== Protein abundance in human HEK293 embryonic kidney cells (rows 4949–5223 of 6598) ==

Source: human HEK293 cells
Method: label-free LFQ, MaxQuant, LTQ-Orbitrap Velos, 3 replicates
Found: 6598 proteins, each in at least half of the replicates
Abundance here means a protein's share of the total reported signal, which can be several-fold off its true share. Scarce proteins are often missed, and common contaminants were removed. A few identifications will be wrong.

PAN3 (PAN2-PAN3 deadenylation complex subunit PAN3): 9.9 ppm, detected in 2 of 3; PASK (PAS domain-containing serine/threonine-protein kinase): 9.9 ppm; PRKCQ (Protein kinase C theta type): 9.9 ppm; DPH1 (2-(3-amino-3-carboxypropyl)histidine synthase subunit 1): 9.9 ppm; SELENOH (Selenoprotein H): 9.9 ppm; CEP290 (Centrosomal protein of 290 kDa): 9.9 ppm; FAM83D (Protein FAM83D): 9.8 ppm; MRPS6 (Small ribosomal subunit protein bS6m): 9.8 ppm; COL12A1 (Collagen alpha-1(XII) chain): 9.8 ppm; TRIM9 (E3 ubiquitin-protein ligase TRIM9): 9.8 ppm, detected in 2 of 3; XXYLT1 (Xyloside xylosyltransferase 1): 9.8 ppm; MANEAL (Glycoprotein endo-alpha-1,2-mannosidase-like protein): 9.8 ppm, detected in 2 of 3; SV2A (Synaptic vesicle glycoprotein 2A): 9.8 ppm; TSPAN13 (Tetraspanin-13): 9.8 ppm; CHCHD2/CHCHD2P9 (Coiled-coil-helix-coiled-coil-helix domain-containing protein 2): 9.8 ppm; SLC5A3 (Sodium/myo-inositol cotransporter): 9.8 ppm; HOXA10 (Homeobox protein Hox-A10): 9.8 ppm; FOXC1 (Forkhead box protein C1): 9.8 ppm, detected in 2 of 3; USP32 (Ubiquitin carboxyl-terminal hydrolase 32): 9.7 ppm; POLE2 (DNA polymerase epsilon subunit 2): 9.7 ppm; CYLD (Ubiquitin carboxyl-terminal hydrolase CYLD): 9.7 ppm.
ZCCHC9 (Zinc finger CCHC domain-containing protein 9): 9.7 ppm, detected in 2 of 3; THEM4 (Acyl-coenzyme A thioesterase THEM4): 9.7 ppm; NUDT3 (Diphosphoinositol polyphosphate phosphohydrolase 1): 9.7 ppm; RMND1 (Required for meiotic nuclear division protein 1 homolog): 9.7 ppm; RAB43 (Ras-related protein Rab-43): 9.7 ppm, detected in 2 of 3; C15orf40 (UPF0235 protein C15orf40): 9.7 ppm; NFAT5 (Nuclear factor of activated T-cells 5): 9.6 ppm; ARMC1 (Armadillo repeat-containing protein 1): 9.6 ppm; FKTN (Ribitol-5-phosphate transferase FKTN): 9.6 ppm; EGFR (Epidermal growth factor receptor): 9.6 ppm; AURKA (Aurora kinase A): 9.6 ppm; CDCA2 (Cell division cycle-associated protein 2): 9.6 ppm; ZHX3 (Zinc fingers and homeoboxes protein 3): 9.6 ppm; TRIM38 (E3 ubiquitin-protein ligase TRIM38): 9.6 ppm, detected in 2 of 3; PHF23 (PHD finger protein 23): 9.6 ppm; MEAF6 (Chromatin modification-related protein MEAF6): 9.5 ppm; CRYBG3 (Very large A-kinase anchor protein): 9.5 ppm; SNAPC1 (snRNA-activating protein complex subunit 1): 9.5 ppm, detected in 2 of 3; DTNB (Dystrobrevin beta): 9.5 ppm; MIER2 (Mesoderm induction early response protein 2): 9.5 ppm; CDK17 (Cyclin-dependent kinase 17): 9.5 ppm.
TTF1 (Transcription termination factor 1): 9.5 ppm; TADA1 (Transcriptional adapter 1): 9.5 ppm, detected in 2 of 3; B4DUE0 (Tetratricopeptide repeat protein 38): 9.5 ppm; CDC37L1 (Hsp90 co-chaperone Cdc37-like 1): 9.5 ppm; SETD1B (Histone-lysine N-methyltransferase SETD1B): 9.5 ppm, detected in 2 of 3; RNF149 (E3 ubiquitin-protein ligase RNF149): 9.5 ppm; PKN3 (Serine/threonine-protein kinase N3): 9.5 ppm; GTF2H4 (General transcription factor IIH subunit 4): 9.5 ppm; COL6A1 (Collagen alpha-1(VI) chain): 9.5 ppm; ARB2A (Cotranscriptional regulator ARB2A): 9.4 ppm; CORO2A (Coronin-2A): 9.4 ppm, detected in 2 of 3; DNAJC1 (DnaJ homolog subfamily C member 1): 9.4 ppm; CASTOR2 (Cytosolic arginine sensor for mTORC1 subunit 2): 9.4 ppm; SH3KBP1 (SH3 domain-containing kinase-binding protein 1): 9.4 ppm; SCARB1 (Scavenger receptor class B member 1): 9.4 ppm; ARFGAP3 (ADP-ribosylation factor GTPase-activating protein 3): 9.4 ppm; CHMP2B (Charged multivesicular body protein 2b): 9.4 ppm, detected in 2 of 3; STX18 (Syntaxin-18): 9.4 ppm; SDHAF2 (Succinate dehydrogenase assembly factor 2, mitochondrial): 9.4 ppm; MAPT (Microtubule-associated protein tau): 9.4 ppm; PALLD (Palladin): 9.4 ppm.
PRKRIP1 (PRKR-interacting protein 1): 9.4 ppm; N4BP2L2 (NEDD4-binding protein 2-like 2): 9.3 ppm, detected in 2 of 3; UBE2J2 (Ubiquitin-conjugating enzyme E2 J2): 9.3 ppm; NOS1AP (Carboxyl-terminal PDZ ligand of neuronal nitric oxide synthase protein): 9.3 ppm, detected in 2 of 3; MT-ND1 (NADH-ubiquinone oxidoreductase chain 1): 9.3 ppm; RAD51C (DNA repair protein RAD51 homolog 3): 9.3 ppm; HDAC7 (Histone deacetylase 7): 9.3 ppm; PIP5K1A (Phosphatidylinositol 4-phosphate 5-kinase type-1 alpha): 9.3 ppm; TMEM106B (Transmembrane protein 106B): 9.3 ppm; HPS5 (BLOC-2 complex member HPS5): 9.3 ppm; CLN5 (Bis(monoacylglycero)phosphate synthase CLN5): 9.3 ppm; GATC (Glutamyl-tRNA(Gln) amidotransferase subunit C, mitochondrial): 9.3 ppm; ARAF (Serine/threonine-protein kinase A-Raf): 9.3 ppm; MGRN1 (E3 ubiquitin-protein ligase MGRN1): 9.3 ppm; IKBKB (Inhibitor of nuclear factor kappa-B kinase subunit beta): 9.3 ppm; BCAR1 (Breast cancer anti-estrogen resistance protein 1): 9.2 ppm; SERGEF (Secretion-regulating guanine nucleotide exchange factor): 9.2 ppm; APPL2 (DCC-interacting protein 13-beta): 9.2 ppm; SPDL1 (Protein Spindly): 9.2 ppm; MFSD5 (Molybdate-anion transporter): 9.2 ppm; WWP2 (NEDD4-like E3 ubiquitin-protein ligase WWP2): 9.2 ppm.
LDLR (Low-density lipoprotein receptor): 9.2 ppm; USP6NL (USP6 N-terminal-like protein): 9.1 ppm, detected in 2 of 3; HCFC2 (Host cell factor 2): 9.1 ppm; LDAH (Lipid droplet-associated hydrolase): 9.1 ppm; ACP2 (Lysosomal acid phosphatase): 9.1 ppm; CENPC (Centromere protein C): 9.1 ppm; NFATC2IP (NFATC2-interacting protein): 9.1 ppm; PBXIP1 (Pre-B-cell leukemia transcription factor-interacting protein 1): 9.1 ppm; CHCHD6 (MICOS complex subunit MIC25): 9.1 ppm; DSN1 (Kinetochore-associated protein DSN1 homolog): 9.1 ppm; SDSL (Serine dehydratase-like): 9.1 ppm; NME6 (Nucleoside diphosphate kinase 6): 9.1 ppm; WDR19 (WD repeat-containing protein 19): 9 ppm; PRPS2 (Ribose-phosphate pyrophosphokinase 2): 9 ppm; GRPEL2 (GrpE protein homolog 2, mitochondrial): 9 ppm, detected in 2 of 3; SNAPC4 (snRNA-activating protein complex subunit 4): 9 ppm; UBAP1 (Ubiquitin-associated protein 1): 9 ppm; STK11 (Serine/threonine-protein kinase STK11): 9 ppm; ASL (Argininosuccinate lyase): 9 ppm; CCNL2 (Cyclin-L2): 9 ppm; ZDHHC5 (Palmitoyltransferase ZDHHC5): 8.9 ppm.
SIX1 (Homeobox protein SIX1): 8.9 ppm; MAEA (E3 ubiquitin-protein transferase MAEA): 8.9 ppm; PTDSS2 (Phosphatidylserine synthase 2): 8.9 ppm; ARMC10 (Armadillo repeat-containing protein 10): 8.9 ppm; PKP4 (Plakophilin-4): 8.9 ppm; PIGK (GPI-anchor transamidase): 8.9 ppm; AGA (N(4)-(beta-N-acetylglucosaminyl)-L-asparaginase): 8.9 ppm; DHRS7B (Dehydrogenase/reductase SDR family member 7B): 8.9 ppm; RAB31 (Ras-related protein Rab-31): 8.9 ppm; PLEKHF2 (Pleckstrin homology domain-containing family F member 2): 8.9 ppm; GEMIN2 (Gem-associated protein 2): 8.9 ppm; SPATS2L (SPATS2-like protein): 8.9 ppm; ZNG1A/ZNG1B/ZNG1C/… (Zinc-regulated GTPase metalloprotein activator 1A): 8.8 ppm; STOM (Stomatin): 8.8 ppm; QPCTL (Glutaminyl-peptide cyclotransferase-like protein): 8.8 ppm; ACBD6 (Acyl-CoA-binding domain-containing protein 6): 8.8 ppm, detected in 2 of 3; NTHL1 (Endonuclease III-like protein 1): 8.8 ppm; ASPM (Abnormal spindle-like microcephaly-associated protein): 8.8 ppm; GTPBP6 (Putative GTP-binding protein 6): 8.8 ppm; CDK7 (Cyclin-dependent kinase 7): 8.8 ppm; ASB3 (Ankyrin repeat and SOCS box protein 3): 8.8 ppm.
EEF1AKMT2 (EEF1A lysine methyltransferase 2): 8.8 ppm; IFT70A/IFT70B (Intraflagellar transport protein 70A): 8.8 ppm; GINS1 (DNA replication complex GINS protein PSF1): 8.7 ppm; LRRC8D (Volume-regulated anion channel subunit LRRC8D): 8.7 ppm; PMM1 (Phosphomannomutase 1): 8.7 ppm; CIAO3 (Cytosolic iron-sulfur assembly component 3): 8.7 ppm; HLCS (Biotin--protein ligase): 8.7 ppm; TTI1 (TELO2-interacting protein 1 homolog): 8.7 ppm; CEP55 (Centrosomal protein of 55 kDa): 8.7 ppm; ATP5IF1 (ATPase inhibitor, mitochondrial): 8.7 ppm; EMB (Embigin): 8.7 ppm; MARK3 (MAP/microtubule affinity-regulating kinase 3): 8.7 ppm; ARHGEF18 (Rho guanine nucleotide exchange factor 18): 8.7 ppm; TMEM33 (Transmembrane protein 33): 8.7 ppm; LCMT2 (tRNA wybutosine-synthesizing protein 4): 8.7 ppm; COA4 (Cytochrome c oxidase assembly factor 4 homolog, mitochondrial): 8.7 ppm, detected in 2 of 3; SSNA1 (Microtubule nucleation factor SSNA1): 8.7 ppm; SCCPDH (Saccharopine dehydrogenase-like oxidoreductase): 8.7 ppm; OSCP1 (Protein OSCP1): 8.7 ppm; BBX (HMG box transcription factor BBX): 8.7 ppm; STAT2 (Signal transducer and activator of transcription 2): 8.6 ppm.
COQ8B (Atypical kinase COQ8B, mitochondrial): 8.6 ppm; NKTR (NK-tumor recognition protein): 8.6 ppm; GSTT1 (Glutathione S-transferase theta-1): 8.6 ppm, detected in 2 of 3; MAP1LC3B2/MAP1LC3B (Microtubule-associated protein 1 light chain 3 beta 2): 8.6 ppm, detected in 2 of 3; PMS2 (Mismatch repair endonuclease PMS2): 8.6 ppm; MPHOSPH6 (M-phase phosphoprotein 6): 8.6 ppm, detected in 2 of 3; MEIS2 (Homeobox protein Meis2): 8.6 ppm, detected in 2 of 3; C1orf198 (Uncharacterized protein C1orf198): 8.6 ppm; TEFM (Transcription elongation factor, mitochondrial): 8.6 ppm, detected in 2 of 3; STX16 (Syntaxin-16): 8.5 ppm; SLC25A15 (Mitochondrial ornithine transporter 1): 8.5 ppm; STAG1 (Cohesin subunit SA-1): 8.5 ppm; USP20 (Ubiquitin carboxyl-terminal hydrolase 20): 8.5 ppm; PNPLA4 (Patatin-like phospholipase domain-containing protein 4): 8.5 ppm; MAU2 (MAU2 chromatid cohesion factor homolog): 8.5 ppm; FBXW8 (F-box/WD repeat-containing protein 8): 8.5 ppm; ARMC9 (LisH domain-containing protein ARMC9): 8.5 ppm; MAGEB2 (Melanoma-associated antigen B2): 8.5 ppm; KDM3A (Lysine-specific demethylase 3A): 8.5 ppm; PPP1R13L (RelA-associated inhibitor): 8.5 ppm; RNF168 (E3 ubiquitin-protein ligase RNF168): 8.5 ppm.
ARID3A (AT-rich interactive domain-containing protein 3A): 8.4 ppm; BAP1 (Ubiquitin carboxyl-terminal hydrolase BAP1): 8.4 ppm; SRXN1 (Sulfiredoxin-1): 8.4 ppm; H6PD (GDH/6PGL endoplasmic bifunctional protein): 8.4 ppm; ATP5MJ (ATP synthase F(0) complex subunit j, mitochondrial): 8.4 ppm; WASHC3 (WASH complex subunit 3): 8.4 ppm; C19orf25 (UPF0449 protein C19orf25): 8.4 ppm; GOLGA5 (Golgin subfamily A member 5): 8.4 ppm; CDC42EP4 (Cdc42 effector protein 4): 8.4 ppm; SENP2 (Sentrin-specific protease 2): 8.4 ppm, detected in 2 of 3; MRTFB (Myocardin-related transcription factor B): 8.4 ppm; HSPA2 (Heat shock-related 70 kDa protein 2): 8.4 ppm; CTDP1 (RNA polymerase II subunit A C-terminal domain phosphatase): 8.4 ppm; PTMS (Parathymosin): 8.4 ppm; PPP1R37 (Protein phosphatase 1 regulatory subunit 37): 8.4 ppm, detected in 2 of 3; MED6 (Mediator of RNA polymerase II transcription subunit 6): 8.4 ppm; UEVLD (Ubiquitin-conjugating enzyme E2 variant 3): 8.4 ppm; DDX43 (Probable ATP-dependent RNA helicase DDX43): 8.4 ppm; CAPN15 (Calpain-15): 8.4 ppm; TSPYL1 (Testis-specific Y-encoded-like protein 1): 8.4 ppm; SLC25A17 (Peroxisomal membrane protein PMP34): 8.3 ppm, detected in 2 of 3.
FASTKD1/GTPBP3 (FAST kinase domain-containing protein 1, mitochondrial): 8.3 ppm; ZFP91 (E3 ubiquitin-protein ligase ZFP91): 8.3 ppm; GSTCD (Glutathione S-transferase C-terminal domain-containing protein): 8.3 ppm; COA1 (Cytochrome c oxidase assembly factor 1 homolog): 8.3 ppm; CENPI (Centromere protein I): 8.3 ppm; FAM118A (Protein FAM118A): 8.3 ppm; PDLIM2 (PDZ and LIM domain protein 2): 8.3 ppm; RABL3 (Rab-like protein 3): 8.3 ppm; GPRC5A (Retinoic acid-induced protein 3): 8.3 ppm; TRIM11 (E3 ubiquitin-protein ligase TRIM11): 8.3 ppm; OBI1 (ORC ubiquitin ligase 1): 8.3 ppm; C2orf49 (Ashwin): 8.3 ppm; UQCC4 (Ubiquinol-cytochrome c reductase complex assembly factor 4): 8.2 ppm; ATG4A (Cysteine protease ATG4A): 8.2 ppm; STIM2 (Stromal interaction molecule 2): 8.2 ppm; CROT (Peroxisomal carnitine O-octanoyltransferase): 8.2 ppm; PCDH7 (Protocadherin-7): 8.2 ppm, detected in 2 of 3; KDSR (3-ketodihydrosphingosine reductase): 8.2 ppm; NRP1 (Neuropilin-1): 8.2 ppm; TRAPPC9 (Trafficking protein particle complex subunit 9): 8.2 ppm; UVRAG (UV radiation resistance-associated gene protein): 8.2 ppm, detected in 2 of 3.
AGPAT5 (1-acyl-sn-glycerol-3-phosphate acyltransferase epsilon): 8.2 ppm; RGPD5/RGPD8 (RANBP2-like and GRIP domain-containing protein 5/6): 8.2 ppm; TRADD (Tumor necrosis factor receptor type 1-associated DEATH domain protein): 8.2 ppm; VEZT (Vezatin): 8.2 ppm; KCTD3 (BTB/POZ domain-containing protein KCTD3): 8.1 ppm; PAG1 (Phosphoprotein associated with glycosphingolipid-enriched microdomains 1): 8.1 ppm, detected in 2 of 3; PALM (Paralemmin-1): 8.1 ppm, detected in 2 of 3; KMT2B (Histone-lysine N-methyltransferase 2B): 8.1 ppm; MYO10 (Unconventional myosin-X): 8.1 ppm; WDFY3 (WD repeat and FYVE domain-containing protein 3): 8.1 ppm; REEP3 (Receptor expression-enhancing protein 3): 8.1 ppm; TLE5 (TLE family member 5): 8.1 ppm, detected in 2 of 3; MID1 (E3 ubiquitin-protein ligase Midline-1): 8.1 ppm; L3MBTL3 (Lethal(3)malignant brain tumor-like protein 3): 8.1 ppm; CBX6 (Chromobox protein homolog 6): 8.1 ppm; SH3D19 (SH3 domain-containing protein 19): 8.1 ppm; INO80 (Chromatin-remodeling ATPase INO80): 8.1 ppm; PSD3 (PH and SEC7 domain-containing protein 3): 8.1 ppm; AKAP10 (A-kinase anchor protein 10, mitochondrial): 8.1 ppm; DTNA (Dystrobrevin alpha): 8.1 ppm; SP1 (Transcription factor Sp1): 8 ppm, detected in 2 of 3.
ESRRA (Steroid hormone receptor ERR1): 8 ppm; MICAL1 ([F-actin]-monooxygenase MICAL1): 8 ppm; GPR89A/GPR89B (Golgi pH regulator A): 8 ppm; YAP1 (Transcriptional coactivator YAP1): 8 ppm; METTL6 (tRNA N(3)-cytidine methyltransferase METTL6): 8 ppm; PKMYT1 (Membrane-associated tyrosine- and threonine-specific cdc2-inhibitory kinase): 8 ppm; SRSF8 (Serine/arginine-rich splicing factor 8): 8 ppm, detected in 2 of 3; UBE2R2 (Ubiquitin-conjugating enzyme E2 R2): 8 ppm; LDHC (L-lactate dehydrogenase C chain): 8 ppm, detected in 2 of 3; TAF6L (TAF6-like RNA polymerase II p300/CBP-associated factor-associated factor 65 kDa subunit 6L): 8 ppm; SLC44A2 (Choline transporter-like protein 2): 8 ppm; PPIC (Peptidyl-prolyl cis-trans isomerase C): 8 ppm; LPCAT4 (Lysophospholipid acyltransferase LPCAT4): 8 ppm; L3MBTL2 (Lethal(3)malignant brain tumor-like protein 2): 7.9 ppm; TBCC (Tubulin-specific chaperone C): 7.9 ppm; GRB10 (Growth factor receptor-bound protein 10): 7.9 ppm; ALKBH4 (Alpha-ketoglutarate-dependent dioxygenase alkB homolog 4): 7.9 ppm; NFIC (Nuclear factor 1 C-type): 7.9 ppm; INO80C (INO80 complex subunit C): 7.9 ppm, detected in 2 of 3; RBL2 (Retinoblastoma-like protein 2): 7.9 ppm; MTRF1L (Peptide chain release factor 1-like, mitochondrial): 7.9 ppm.
PCGF3 (Polycomb group RING finger protein 3): 7.9 ppm; DCAF6 (DDB1- and CUL4-associated factor 6): 7.9 ppm; VTI1B (Vesicle transport through interaction with t-SNAREs homolog 1B): 7.9 ppm; ASCC1 (Activating signal cointegrator 1 complex subunit 1): 7.9 ppm; SORL1 (Sortilin-related receptor): 7.9 ppm; TADA2B (Transcriptional adapter 2-beta): 7.8 ppm; EOGT (EGF domain-specific O-linked N-acetylglucosamine transferase): 7.8 ppm; P3H3 (Prolyl 3-hydroxylase 3): 7.8 ppm; ERAL1 (GTPase Era, mitochondrial): 7.8 ppm; SORBS1 (Sorbin and SH3 domain-containing protein 1): 7.8 ppm; GOLGA1 (Golgin subfamily A member 1): 7.8 ppm; PXDN (Peroxidasin homolog): 7.8 ppm; TAGLN (Transgelin): 7.8 ppm; POLR2C (DNA-directed RNA polymerase II subunit RPB3): 7.8 ppm, detected in 2 of 3; TTL (Tubulin--tyrosine ligase): 7.8 ppm; GFPT2 (Glutamine--fructose-6-phosphate aminotransferase [isomerizing] 2): 7.8 ppm; ZER1 (Protein zer-1 homolog): 7.8 ppm, detected in 2 of 3; ACTMAP (Actin maturation protease): 7.8 ppm; CEMIP2 (Cell surface hyaluronidase CEMIP2): 7.8 ppm; ZNHIT1 (Zinc finger HIT domain-containing protein 1): 7.7 ppm, detected in 2 of 3; PTGR3 (Prostaglandin reductase 3): 7.7 ppm.
SNRK (SNF-related serine/threonine-protein kinase): 7.7 ppm; FLYWCH2 (FLYWCH family member 2): 7.7 ppm.